Title: Proteome of human cultured cells transfected with control siRNA, before interferon-β (DIA) [1-419 of 5879]

Human cultured cells were transfected with a non-targeting control siRNA and left without interferon-β. They are the baseline for a study of how depleting the ribosome biogenesis factor BOP1 changes the translation of interferon-stimulated genes. Whole cell pellets were digested and measured by data-independent acquisition.

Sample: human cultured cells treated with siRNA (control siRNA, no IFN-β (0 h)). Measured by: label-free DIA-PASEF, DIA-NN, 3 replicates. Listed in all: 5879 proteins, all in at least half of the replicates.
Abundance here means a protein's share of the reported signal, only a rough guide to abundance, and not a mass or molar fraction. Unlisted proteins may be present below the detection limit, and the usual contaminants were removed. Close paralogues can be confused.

1. H2AC14 – Histone H2A type 1-J; 1.3%
2. KRT18 – Keratin, type I cytoskeletal 18; 1.1%
3. VIM – Vimentin; 0.87%
4. KRT8 – Keratin, type II cytoskeletal 8; 0.63%
5. ACTG1 – Actin, cytoplasmic 2; 0.61%
6. HSPE1 – 10 kDa heat shock protein, mitochondrial; 0.55%
7. GAPDH – Glyceraldehyde-3-phosphate dehydrogenase; 0.52%
8. H4C1 – Histone H4; 0.51%
9. PKM – Pyruvate kinase PKM; 0.5%
10. HSPA5 – Endoplasmic reticulum chaperone BiP; 0.48%
11. SLC25A3 – Solute carrier family 25 member 3; 0.45%
12. ANXA1 – Annexin A1; 0.44%
13. ANXA2 – Annexin A2; 0.41%
14. AGR2 – Anterior gradient protein 2 homolog; 0.37%
15. S100A6 – Protein S100-A6; 0.35%
16. HSP90B1 – Endoplasmin; 0.34%
17. TUBB – Tubulin beta chain; 0.33%
18. HSPA9 – Stress-70 protein, mitochondrial; 0.31%
19. NPM1 – Nucleophosmin; 0.31%
20. HSP90AA1 – Heat shock protein HSP 90-alpha; 0.31%
21. H1-3 – Histone H1.3; 0.31%
22. SOD2 – Superoxide dismutase [Mn], mitochondrial; 0.3%
23. PRDX1 – Peroxiredoxin-1; 0.3%
24. ALDH1A1 – Aldehyde dehydrogenase 1A1; 0.29%
25. S100A11 – Protein S100-A11; 0.28%
26. TUBA4A – Tubulin alpha-4A chain; 0.24%
27. MDH2 – Malate dehydrogenase, mitochondrial; 0.23%
28. ALDOA – Fructose-bisphosphate aldolase A; 0.23%
29. SLC25A5 – ADP/ATP translocase 2; 0.22%
30. H2AC21 – Histone H2A type 2-B; 0.22%
31. P4HB – Protein disulfide-isomerase; 0.22%
32. KRT7 – Keratin, type II cytoskeletal 7; 0.22%
33. ITGB1 – Integrin beta-1; 0.22%
34. AKR1B1 – Aldo-keto reductase family 1 member B1; 0.22%
35. HNRNPC – Heterogeneous nuclear ribonucleoproteins C1/C2; 0.21%
36. ATP5F1B – ATP synthase F(1) complex subunit beta, mitochondrial; 0.21%
37. HSPD1 – 60 kDa heat shock protein, mitochondrial; 0.2%
38. BCAP31 – B-cell receptor-associated protein 31; 0.19%
39. HNRNPA2B1 – Heterogeneous nuclear ribonucleoproteins A2/B1; 0.19%
40. TPI1 – Triosephosphate isomerase; 0.19%
41. FLNA – Filamin-A; 0.19%
42. PLP2 – Proteolipid protein 2; 0.19%
43. AKR1B10 – Aldo-keto reductase family 1 member B10; 0.18%
44. CYB5B – Cytochrome b5 type B; 0.18%
45. LGALS1 – Galectin-1; 0.18%
46. LRPPRC – Leucine-rich PPR motif-containing protein, mitochondrial; 0.18%
47. STOML2 – Stomatin-like protein 2, mitochondrial; 0.18%
48. UGDH – UDP-glucose 6-dehydrogenase; 0.18%
49. LMNA – Prelamin-A/C; 0.18%
50. TKT – Transketolase; 0.17%
51. SLC3A2 – Amino acid transporter heavy chain SLC3A2; 0.17%
52. PDIA3 – Protein disulfide-isomerase A3; 0.17%
53. LDHA – L-lactate dehydrogenase A chain; 0.16%
54. HNRNPM – Heterogeneous nuclear ribonucleoprotein M; 0.16%
55. RPS27A – Ubiquitin-ribosomal protein eS31 fusion protein; 0.16%
56. ALDH3A1 – Aldehyde dehydrogenase, dimeric NADP-preferring; 0.16%
57. AKR1C3 – Aldo-keto reductase family 1 member C3; 0.15%
58. PRDX3 – Thioredoxin-dependent peroxide reductase, mitochondrial; 0.15%
59. SNRPGP15/SNRPG – Putative small nuclear ribonucleoprotein G-like protein 15; 0.15%
60. HNRNPU – Heterogeneous nuclear ribonucleoprotein U; 0.14%
61. SLC7A5 – Large neutral amino acids transporter small subunit 1; 0.14%
62. RPS14 – Small ribosomal subunit protein uS11; 0.14%
63. RPL18 – Large ribosomal subunit protein eL18; 0.14%
64. RTN4 – Reticulon-4; 0.14%
65. CS – Citrate synthase, mitochondrial; 0.14%
66. PLEC – Plectin; 0.14%
67. RPS2 – Small ribosomal subunit protein uS5; 0.14%
68. COX4I1 – Cytochrome c oxidase subunit 4 isoform 1, mitochondrial; 0.14%
69. HNRNPA1 – Heterogeneous nuclear ribonucleoprotein A1; 0.13%
70. PGD – 6-phosphogluconate dehydrogenase, decarboxylating; 0.13%
71. ATP5F1C – ATP synthase F(1) complex subunit gamma, mitochondrial; 0.13%
72. RPL14 – Large ribosomal subunit protein eL14; 0.13%
73. SFXN1 – Sideroflexin-1; 0.13%
74. HNRNPK – Heterogeneous nuclear ribonucleoprotein K; 0.13%
75. LAMP2 – Lysosome-associated membrane glycoprotein 2; 0.13%
76. ATP5F1A – ATP synthase F(1) complex subunit alpha, mitochondrial; 0.13%
77. PPIB – Peptidyl-prolyl cis-trans isomerase B; 0.13%
78. KIF20B – Kinesin-like protein KIF20B; 0.13%
79. TMED9 – Transmembrane emp24 domain-containing protein 9; 0.12%
80. PDIA4 – Protein disulfide-isomerase A4; 0.12%
81. RPS4X – Small ribosomal subunit protein eS4, X isoform; 0.12%
82. RPL23A – Large ribosomal subunit protein uL23; 0.12%
83. RPL15 – Large ribosomal subunit protein eL15; 0.12%
84. GOT2 – Aspartate aminotransferase, mitochondrial; 0.12%
85. ANXA4 – Annexin A4; 0.12%
86. ACTN4 – Alpha-actinin-4; 0.12%
87. KRT19 – Keratin, type I cytoskeletal 19; 0.12%
88. TAGLN2 – Transgelin-2; 0.12%
89. AKR1A1 – Aldo-keto reductase family 1 member A1; 0.11%
90. MYH9 – Myosin-9; 0.11%
91. NME1 – Nucleoside diphosphate kinase A; 0.11%
92. UQCRFS1 – Cytochrome b-c1 complex subunit Rieske, mitochondrial; 0.11%
93. VDAC1 – Non-selective voltage-gated ion channel VDAC1; 0.11%
94. ATP2A2 – Sarcoplasmic/endoplasmic reticulum calcium ATPase 2; 0.11%
95. CKAP4 – Cytoskeleton-associated protein 4; 0.11%
96. MATR3 – Matrin-3; 0.11%
97. ALDH2 – Aldehyde dehydrogenase, mitochondrial; 0.11%
98. TMEM205 – Transmembrane protein 205; 0.11%
99. HADHB – Trifunctional enzyme subunit beta, mitochondrial; 0.11%
100. RAN – GTP-binding nuclear protein Ran; 0.11%
101. ETFB – Electron transfer flavoprotein subunit beta; 0.11%
102. HSPA8 – Heat shock cognate 71 kDa protein; 0.11%
103. TUBA1C – Tubulin alpha-1C chain; 0.11%
104. RPL4 – Large ribosomal subunit protein uL4; 0.11%
105. RAB5C – Ras-related protein Rab-5C; 0.11%
106. G6PD – Glucose-6-phosphate 1-dehydrogenase; 0.1%
107. NQO1 – NAD(P)H dehydrogenase [quinone] 1; 0.1%
108. ADA – Adenosine deaminase; 0.1%
109. ACTA1 – Actin, alpha skeletal muscle; 0.1%
110. MIF – Macrophage migration inhibitory factor; 0.1%
111. RPS7 – Small ribosomal subunit protein eS7; 0.1%
112. TUFM – Elongation factor Tu, mitochondrial; 0.1%
113. RPL7A – Large ribosomal subunit protein eL8; 0.099%
114. H1-5 – Histone H1.5; 0.099%
115. RPS9 – Small ribosomal subunit protein uS4; 0.098%
116. CALR – Calreticulin; 0.097%
117. GTPBP4 – GTP-binding protein 4; 0.096%
118. UCHL1 – Ubiquitin carboxyl-terminal hydrolase isozyme L1; 0.096%
119. MYL6 – Myosin light polypeptide 6; 0.096%
120. RPL13 – Large ribosomal subunit protein eL13; 0.095%
121. NCL – Nucleolin; 0.095%
122. HNRNPL – Heterogeneous nuclear ribonucleoprotein L; 0.094%
123. BSG – Basigin; 0.094%
124. RPS3A – Small ribosomal subunit protein eS1; 0.094%
125. PHB2 – Prohibitin-2; 0.094%
126. VAT1 – Synaptic vesicle membrane protein VAT-1 homolog; 0.094%
127. ENO1 – Alpha-enolase; 0.094%
128. PRDX4 – Peroxiredoxin-4; 0.093%
129. ATP5PB – ATP synthase peripheral stalk subunit b, mitochondrial; 0.093%
130. S100A10 – Protein S100-A10; 0.093%
131. RPN1 – Dolichyl-diphosphooligosaccharide--protein glycosyltransferase subunit 1; 0.093%
132. PPIA – Peptidyl-prolyl cis-trans isomerase A; 0.092%
133. CANX – Calnexin; 0.092%
134. APMAP – Adipocyte plasma membrane-associated protein; 0.092%
135. AHCY – Adenosylhomocysteinase; 0.091%
136. XRCC6 – X-ray repair cross-complementing protein 6; 0.091%
137. TXNDC5 – Thioredoxin domain-containing protein 5; 0.091%
138. AK2 – Adenylate kinase 2, mitochondrial; 0.09%
139. HSPA1A/HSPA1B – Heat shock 70 kDa protein 1A; 0.09%
140. DLST – Dihydrolipoyllysine-residue succinyltransferase component of 2-oxoglutarate dehydrogenase complex, mitochondrial; 0.09%
141. KHDRBS1 – KH domain-containing, RNA-binding, signal transduction-associated protein 1; 0.089%
142. RPS26 – Small ribosomal subunit protein eS26; 0.088%
143. RPL3 – Large ribosomal subunit protein uL3; 0.088%
144. EWSR1 – RNA-binding protein EWS; 0.088%
145. RPL17 – Large ribosomal subunit protein uL22; 0.088%
146. LRRC59 – Leucine-rich repeat-containing protein 59; 0.087%
147. RPL6 – Large ribosomal subunit protein eL6; 0.087%
148. U2AF1 – Splicing factor U2AF 35 kDa subunit; 0.087%
149. HSP90AB1 – Heat shock protein HSP 90-beta; 0.087%
150. RPS19 – Small ribosomal subunit protein eS19; 0.087%
151. PCNA – Proliferating cell nuclear antigen; 0.087%
152. DLD – Dihydrolipoyl dehydrogenase, mitochondrial; 0.087%
153. HNRNPH1 – Heterogeneous nuclear ribonucleoprotein H; 0.087%
154. RPS18 – Small ribosomal subunit protein uS13; 0.086%
155. DHX9 – ATP-dependent RNA helicase A; 0.086%
156. YWHAQ – 14-3-3 protein theta; 0.085%
157. ASPH – Aspartyl/asparaginyl beta-hydroxylase; 0.085%
158. RPL36 – Large ribosomal subunit protein eL36; 0.085%
159. RPL10 – Large ribosomal subunit protein uL16; 0.085%
160. RPS28 – Small ribosomal subunit protein eS28; 0.084%
161. HSPB1 – Heat shock protein beta-1; 0.084%
162. PCBP1 – Poly(rC)-binding protein 1; 0.084%
163. MSN – Moesin; 0.084%
164. RAB10 – Ras-related protein Rab-10; 0.083%
165. SSBP1 – Single-stranded DNA-binding protein, mitochondrial; 0.083%
166. RPL21 – Large ribosomal subunit protein eL21; 0.083%
167. GLS – Glutaminase kidney isoform, mitochondrial; 0.082%
168. COX5B – Cytochrome c oxidase subunit 5B, mitochondrial; 0.082%
169. MT-CO2 – Cytochrome c oxidase subunit 2; 0.081%
170. NDUFB11 – NADH dehydrogenase [ubiquinone] 1 beta subcomplex subunit 11, mitochondrial; 0.081%
171. PPIF – Peptidyl-prolyl cis-trans isomerase F, mitochondrial; 0.081%
172. SNRPD2 – Small nuclear ribonucleoprotein Sm D2; 0.081%
173. CFL1 – Cofilin-1; 0.081%
174. SYPL1 – Synaptophysin-like protein 1; 0.08%
175. ECH1 – Delta(3,5)-Delta(2,4)-dienoyl-CoA isomerase, mitochondrial; 0.08%
176. NONO – Non-POU domain-containing octamer-binding protein; 0.08%
177. RPL23 – Large ribosomal subunit protein uL14; 0.08%
178. LDHB – L-lactate dehydrogenase B chain; 0.079%
179. PCBP2 – Poly(rC)-binding protein 2; 0.079%
180. AK3 – GTP:AMP phosphotransferase AK3, mitochondrial; 0.079%
181. FUS – RNA-binding protein FUS; 0.079%
182. IDH3A – Isocitrate dehydrogenase [NAD] subunit alpha, mitochondrial; 0.079%
183. MACROH2A1 – Core histone macro-H2A.1; 0.078%
184. EEF1A1P5 – Putative elongation factor 1-alpha-like 3; 0.078%
185. CTSD – Cathepsin D; 0.078%
186. CTSB – Cathepsin B; 0.078%
187. LMNB1 – Lamin-B1; 0.078%
188. EPHX1 – Epoxide hydrolase 1; 0.077%
189. EMC1 – ER membrane protein complex subunit 1; 0.077%
190. SNRNP70 – U1 small nuclear ribonucleoprotein 70 kDa; 0.077%
191. RPS8 – Small ribosomal subunit protein eS8; 0.077%
192. UQCRC1 – Cytochrome b-c1 complex subunit 1, mitochondrial; 0.077%
193. NUP93 – Nuclear pore complex protein Nup93; 0.077%
194. CPNE3 – Copine-3; 0.077%
195. XRCC5 – X-ray repair cross-complementing protein 5; 0.077%
196. NIPSNAP2 – Protein NipSnap homolog 2; 0.077%
197. RPS3 – Small ribosomal subunit protein uS3; 0.076%
198. PHB1 – Prohibitin 1; 0.075%
199. ACAT1 – Acetyl-CoA acetyltransferase, mitochondrial; 0.075%
200. COX6B1 – Cytochrome c oxidase subunit 6B1; 0.075%
201. COX6C – Cytochrome c oxidase subunit 6C; 0.075%
202. RPS5 – Small ribosomal subunit protein uS7; 0.074%
203. PRDX5 – Peroxiredoxin-5, mitochondrial; 0.074%
204. HADHA – Trifunctional enzyme subunit alpha, mitochondrial; 0.074%
205. LAMP1 – Lysosome-associated membrane glycoprotein 1; 0.074%
206. PLOD2 – Procollagen-lysine,2-oxoglutarate 5-dioxygenase 2; 0.073%
207. RPL8 – Large ribosomal subunit protein uL2; 0.073%
208. RPS27L – Ribosomal protein eS27-like; 0.073%
209. MYOF – Myoferlin; 0.073%
210. TSFM – Elongation factor Ts, mitochondrial; 0.073%
211. H2AZ1/H2AZ2 – Histone H2A.Z; 0.073%
212. PRKDC – DNA-dependent protein kinase catalytic subunit; 0.073%
213. GPI – Glucose-6-phosphate isomerase; 0.072%
214. RTN3 – Reticulon-3; 0.072%
215. HNRNPD – Heterogeneous nuclear ribonucleoprotein D0; 0.072%
216. PFN1 – Profilin-1; 0.071%
217. TMEM43 – Transmembrane protein 43; 0.071%
218. SQOR – Sulfide:quinone oxidoreductase, mitochondrial; 0.071%
219. RPL27A – Large ribosomal subunit protein uL15; 0.071%
220. RPS21 – Small ribosomal subunit protein eS21; 0.071%
221. VCP – Transitional endoplasmic reticulum ATPase; 0.071%
222. ATP5ME – ATP synthase F(0) complex subunit e, mitochondrial; 0.071%
223. EIF3B – Eukaryotic translation initiation factor 3 subunit B; 0.07%
224. RPL12 – Large ribosomal subunit protein uL11; 0.07%
225. RPL24 – Large ribosomal subunit protein eL24; 0.07%
226. Serpin; 0.07%
227. RHOA – Transforming protein RhoA; 0.069%
228. RPSA – Small ribosomal subunit protein uS2; 0.069%
229. MGST1 – Microsomal glutathione S-transferase 1; 0.068%
230. ILF3 – Interleukin enhancer-binding factor 3; 0.068%
231. SFPQ – Splicing factor, proline- and glutamine-rich; 0.068%
232. DDX17 – Probable ATP-dependent RNA helicase DDX17; 0.068%
233. CAV1 – Caveolin-1; 0.068%
234. TUBB4A – Tubulin beta-4A chain; 0.068%
235. LYPLA1 – Acyl-protein thioesterase 1; 0.067%
236. CNPY2 – Protein canopy homolog 2; 0.067%
237. PTBP1 – Polypyrimidine tract-binding protein 1; 0.067%
238. RBM39 – RNA-binding protein 39; 0.067%
239. BASP1 – Brain acid soluble protein 1; 0.067%
240. TXN – Thioredoxin; 0.067%
241. PABPC1 – Polyadenylate-binding protein 1; 0.067%
242. CLTC – Clathrin heavy chain 1; 0.067%
243. PTGS2 – Prostaglandin G/H synthase 2; 0.067%
244. STOM – Stomatin; 0.066%
245. TFAM – Transcription factor A, mitochondrial; 0.066%
246. PGK1 – Phosphoglycerate kinase 1; 0.066%
247. COX5A – Cytochrome c oxidase subunit 5A, mitochondrial; 0.066%
248. RCN1 – Reticulocalbin-1; 0.066%
249. ITGA3 – Integrin alpha-3; 0.065%
250. TMSB4X – Thymosin beta-4; 0.065%
251. CD59 – CD59 glycoprotein; 0.065%
252. TMED10 – Transmembrane emp24 domain-containing protein 10; 0.065%
253. EIF6 – Eukaryotic translation initiation factor 6; 0.065%
254. HSD17B12 – Very-long-chain 3-oxoacyl-CoA reductase; 0.065%
255. CYCS – Cytochrome c; 0.065%
256. RPS20 – Small ribosomal subunit protein uS10; 0.065%
257. RRS1 – Ribosome biogenesis regulatory protein homolog; 0.065%
258. SERPINH1 – Serpin H1; 0.065%
259. SHMT2 – Serine hydroxymethyltransferase, mitochondrial; 0.064%
260. GLUD1 – Glutamate dehydrogenase 1, mitochondrial; 0.064%
261. AHNAK – Neuroblast differentiation-associated protein AHNAK; 0.064%
262. PSMA1 – Proteasome subunit alpha type-1; 0.064%
263. SEPTIN9 – Septin-9; 0.064%
264. ANXA5 – Annexin A5; 0.064%
265. GSTP1 – Glutathione S-transferase P; 0.064%
266. FLNB – Filamin-B; 0.063%
267. HNRNPUL2 – Heterogeneous nuclear ribonucleoprotein U-like protein 2; 0.063%
268. RPL35 – Large ribosomal subunit protein uL29; 0.063%
269. COX7A2 – Cytochrome c oxidase subunit 7A2, mitochondrial; 0.063%
270. ETFA – Electron transfer flavoprotein subunit alpha, mitochondrial; 0.063%
271. MRPS34 – Small ribosomal subunit protein mS34; 0.063%
272. TOMM20 – Mitochondrial import receptor subunit TOM20 homolog; 0.062%
273. SPTAN1 – Spectrin alpha chain, non-erythrocytic 1; 0.062%
274. EEF2 – Elongation factor 2; 0.062%
275. ATP5PF – ATP synthase peripheral stalk subunit F6, mitochondrial; 0.062%
276. EGFR – Epidermal growth factor receptor; 0.062%
277. MAGT1 – Dolichyl-diphosphooligosaccharide--protein glycosyltransferase subunit MAGT1; 0.062%
278. IDH3B – Isocitrate dehydrogenase [NAD] subunit beta, mitochondrial; 0.061%
279. MYL12B/MYL12A – Myosin regulatory light chain 12B; 0.061%
280. TXNRD1 – Thioredoxin reductase 1, cytoplasmic; 0.061%
281. SEC11A – Signal peptidase complex catalytic subunit SEC11A; 0.061%
282. GANAB – Neutral alpha-glucosidase AB; 0.061%
283. PSMD2 – 26S proteasome non-ATPase regulatory subunit 2; 0.061%
284. TPM4 – Tropomyosin alpha-4 chain; 0.061%
285. TSPAN3 – Tetraspanin-3; 0.061%
286. RPS15A – Small ribosomal subunit protein uS8; 0.061%
287. PTMS – Parathymosin; 0.061%
288. RPL29 – Large ribosomal subunit protein eL29; 0.061%
289. GNB1 – Guanine nucleotide-binding protein G(I)/G(S)/G(T) subunit beta-1; 0.061%
290. VDAC2 – Non-selective voltage-gated ion channel VDAC2; 0.061%
291. RARS1 – Arginine--tRNA ligase, cytoplasmic; 0.061%
292. RPLP2 – Large ribosomal subunit protein P2; 0.06%
293. CAPRIN1 – Caprin-1; 0.06%
294. SLC25A1 – Tricarboxylate transport protein, mitochondrial; 0.06%
295. EEF1G – Elongation factor 1-gamma; 0.06%
296. TRAP1 – Heat shock protein 75 kDa, mitochondrial; 0.06%
297. RPL18A – Large ribosomal subunit protein eL20; 0.06%
298. BANF1 – Barrier-to-autointegration factor; 0.06%
299. OGDH – 2-oxoglutarate dehydrogenase complex component E1; 0.06%
300. RPL7 – Large ribosomal subunit protein uL30; 0.06%
301. DYNLL1 – Dynein light chain 1, cytoplasmic; 0.06%
302. PNPT1 – Polyribonucleotide nucleotidyltransferase 1, mitochondrial; 0.06%
303. ERP44 – Endoplasmic reticulum resident protein 44; 0.06%
304. UQCRB – Cytochrome b-c1 complex subunit 7; 0.06%
305. DHX30 – ATP-dependent RNA helicase DHX30; 0.06%
306. RCN2 – Reticulocalbin-2; 0.059%
307. RPL10A – Large ribosomal subunit protein uL1; 0.059%
308. MESD – LRP chaperone MESD; 0.059%
309. ERP29 – Endoplasmic reticulum resident protein 29; 0.059%
310. ADAM10 – Disintegrin and metalloproteinase domain-containing protein 10; 0.059%
311. MB21D2 – Nucleotidyltransferase MB21D2; 0.059%
312. HSD17B10 – 3-hydroxyacyl-CoA dehydrogenase type-2; 0.058%
313. ATP5F1D – ATP synthase F(1) complex subunit delta, mitochondrial; 0.058%
314. NCSTN – Nicastrin; 0.058%
315. PARK7 – Parkinson disease protein 7; 0.058%
316. HIBADH – 3-hydroxyisobutyrate dehydrogenase, mitochondrial; 0.057%
317. PDIA6 – Protein disulfide-isomerase A6; 0.057%
318. RPL30 – Large ribosomal subunit protein eL30; 0.057%
319. RPS23 – Small ribosomal subunit protein uS12; 0.057%
320. SPTBN1 – Spectrin beta chain, non-erythrocytic 1; 0.057%
321. RPS25 – Small ribosomal subunit protein eS25; 0.057%
322. ACAA2 – 3-ketoacyl-CoA thiolase, mitochondrial; 0.056%
323. GATD3 – Glutamine amidotransferase-like class 1 domain-containing protein 3, mitochondrial; 0.056%
324. YWHAZ – 14-3-3 protein zeta/delta; 0.056%
325. MRRF – Ribosome-recycling factor, mitochondrial; 0.056%
326. SQSTM1 – Sequestosome-1; 0.055%
327. ATP5PO – ATP synthase peripheral stalk subunit OSCP, mitochondrial; 0.055%
328. RPS29 – Small ribosomal subunit protein uS14; 0.055%
329. CYP1B1 – Cytochrome P450 1B1; 0.055%
330. AKR1C2 – Aldo-keto reductase family 1 member C2; 0.055%
331. IMMT – MICOS complex subunit MIC60; 0.055%
332. RPL27 – Large ribosomal subunit protein eL27; 0.055%
333. RBM14 – RNA-binding protein 14; 0.055%
334. RPS12 – Small ribosomal subunit protein eS12; 0.055%
335. KHSRP – Far upstream element-binding protein 2; 0.055%
336. TIMM50 – Mitochondrial import inner membrane translocase subunit TIM50; 0.054%
337. RAB6A – Ras-related protein Rab-6A; 0.054%
338. PRKCSH – Glucosidase 2 subunit beta; 0.054%
339. RPL13A – Large ribosomal subunit protein uL13; 0.054%
340. GSTO1 – Glutathione S-transferase omega-1; 0.054%
341. CD63 – CD63 antigen; 0.054%
342. PGRMC1 – Membrane-associated progesterone receptor component 1; 0.054%
343. HYOU1 – Hypoxia up-regulated protein 1; 0.053%
344. SRSF3 – Serine/arginine-rich splicing factor 3; 0.053%
345. DNAJA1 – DnaJ homolog subfamily A member 1; 0.053%
346. PA2G4 – Proliferation-associated protein 2G4; 0.053%
347. RPS11 – Small ribosomal subunit protein uS17; 0.053%
348. CPSF7 – Cleavage and polyadenylation specificity factor subunit 7; 0.053%
349. GRPEL1 – GrpE protein homolog 1, mitochondrial; 0.053%
350. JUP – Junction plakoglobin; 0.053%
351. ALDH18A1 – Delta-1-pyrroline-5-carboxylate synthase; 0.053%
352. RPL22 – Large ribosomal subunit protein eL22; 0.052%
353. SUMO2 – Small ubiquitin-related modifier 2; 0.052%
354. ATP5MG – ATP synthase F(0) complex subunit g, mitochondrial; 0.052%
355. H2BC26 – Histone H2B type 3-B; 0.052%
356. PRDX6 – Peroxiredoxin-6; 0.052%
357. SRSF2 – Serine/arginine-rich splicing factor 2; 0.052%
358. EIF5A – Eukaryotic translation initiation factor 5A-1; 0.052%
359. DHRS7 – Dehydrogenase/reductase SDR family member 7; 0.052%
360. NDUFS1 – NADH-ubiquinone oxidoreductase 75 kDa subunit, mitochondrial; 0.052%
361. YWHAB – 14-3-3 protein beta/alpha; 0.052%
362. HNRNPH3 – Heterogeneous nuclear ribonucleoprotein H3; 0.052%
363. RPL26 – Large ribosomal subunit protein uL24; 0.052%
364. PTGES3 – Prostaglandin E synthase 3; 0.052%
365. HSDL2 – Hydroxysteroid dehydrogenase-like protein 2; 0.052%
366. CRYZ – Quinone oxidoreductase; 0.051%
367. REEP5 – Receptor expression-enhancing protein 5; 0.051%
368. TCP1 – T-complex protein 1 subunit alpha; 0.051%
369. TALDO1 – Transaldolase; 0.051%
370. CHCHD3 – MICOS complex subunit MIC19; 0.051%
371. IDH1 – Isocitrate dehydrogenase [NADP] cytoplasmic; 0.051%
372. TRMT6 – tRNA (adenine(58)-N(1))-methyltransferase non-catalytic subunit TRM6; 0.051%
373. SF3B2 – Splicing factor 3B subunit 2; 0.051%
374. RBMX – RNA-binding motif protein, X chromosome; 0.051%
375. RSL1D1 – Ribosomal L1 domain-containing protein 1; 0.051%
376. VMA21 – Vacuolar ATPase assembly integral membrane protein VMA21; 0.051%
377. LASP1 – LIM and SH3 domain protein 1; 0.051%
378. SNRPA1 – U2 small nuclear ribonucleoprotein A'; 0.05%
379. CD44 – CD44 antigen; 0.05%
380. PSAP – Prosaposin; 0.05%
381. HNRNPR – Heterogeneous nuclear ribonucleoprotein R; 0.05%
382. CA12 – Carbonic anhydrase 12; 0.05%
383. FKBP1A – Peptidyl-prolyl cis-trans isomerase FKBP1A; 0.05%
384. HM13 – Signal peptide peptidase; 0.05%
385. AHNAK2 – Protein AHNAK2; 0.05%
386. ZNF624 – Zinc finger protein 624; 0.05%
387. ABCC1 – Multidrug resistance-associated protein 1; 0.05%
388. RPL34 – Large ribosomal subunit protein eL34; 0.05%
389. RAC1 – Ras-related C3 botulinum toxin substrate 1; 0.05%
390. RAB11B – Ras-related protein Rab-11B; 0.05%
391. MVP – Major vault protein; 0.049%
392. TGM2 – Protein-glutamine gamma-glutamyltransferase 2; 0.049%
393. RPS16 – Small ribosomal subunit protein uS9; 0.049%
394. NIPSNAP1 – Protein NipSnap homolog 1; 0.049%
395. SPCS2 – Signal peptidase complex subunit 2; 0.049%
396. TIMM9 – Mitochondrial import inner membrane translocase subunit Tim9; 0.049%
397. S100A4 – Protein S100-A4; 0.049%
398. RPL31 – Large ribosomal subunit protein eL31; 0.049%
399. FBL – rRNA 2'-O-methyltransferase fibrillarin; 0.049%
400. PYGB – Glycogen phosphorylase, brain form; 0.049%
401. DYNC1H1 – Cytoplasmic dynein 1 heavy chain 1; 0.049%
402. YWHAE – 14-3-3 protein epsilon; 0.048%
403. DDX5 – Probable ATP-dependent RNA helicase DDX5; 0.048%
404. RPS6 – Small ribosomal subunit protein eS6; 0.048%
405. CALU – Calumenin; 0.048%
406. HNRNPF – Heterogeneous nuclear ribonucleoprotein F; 0.048%
407. SCP2 – Sterol carrier protein 2; 0.048%
408. EIF4A1 – Eukaryotic initiation factor 4A-I; 0.048%
409. NDUFV2 – NADH dehydrogenase [ubiquinone] flavoprotein 2, mitochondrial; 0.048%
410. PRPF19 – Pre-mRNA-processing factor 19; 0.048%
411. HP1BP3 – Heterochromatin protein 1-binding protein 3; 0.048%
412. CAPZB – F-actin-capping protein subunit beta; 0.047%
413. ETHE1 – Persulfide dioxygenase ETHE1, mitochondrial; 0.047%
414. RPL28 – Large ribosomal subunit protein eL28; 0.047%
415. SLC2A1 – Solute carrier family 2, facilitated glucose transporter member 1; 0.047%
416. ANP32A – Acidic leucine-rich nuclear phosphoprotein 32 family member A; 0.047%
417. MGST3 – Glutathione S-transferase 3, mitochondrial; 0.047%
418. CAPZA1 – F-actin-capping protein subunit alpha-1; 0.047%
419. ACLY – ATP-citrate synthase; 0.047%

Histones, the epithelial keratins 8, 18 and 7, vimentin and glycolytic enzymes lead the list, as expected for a whole-cell lysate. Mitochondrial chaperones (HSPE1, HSPA9, HSPD1) and the ER chaperones BiP and endoplasmin are also prominent. The secretory-epithelial protein AGR2 and the aldo-keto reductases AKR1B1 and AKR1B10 rank among the top proteins.